**PA1330 – Probable short-chain dehydrogenase in Pseudomonas aeruginosa**

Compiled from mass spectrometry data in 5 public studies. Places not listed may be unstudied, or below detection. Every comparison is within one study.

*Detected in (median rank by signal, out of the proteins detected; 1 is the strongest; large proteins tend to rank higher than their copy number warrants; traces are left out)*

- cultured cells	rank 1700 of 4000 (2 studies, 1500 to 1800)
- cultured cells (Pseudomonas aeruginosa with Pseudomonas phage WCHPA-P1)	rank 1600 of 3400 (1 study)
- cultured cells (Pseudomonas aeruginosa with Pseudomonas phage phiKZ)	rank 1600 of 2700 (1 study)

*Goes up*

- hydrogen peroxide (2 h) vs untreated 2 h control [Pseudomonas aeruginosa clinical isolate LESB58 grown in cation-adjusted Mueller-Hinton broth]: 2.2x (n=4)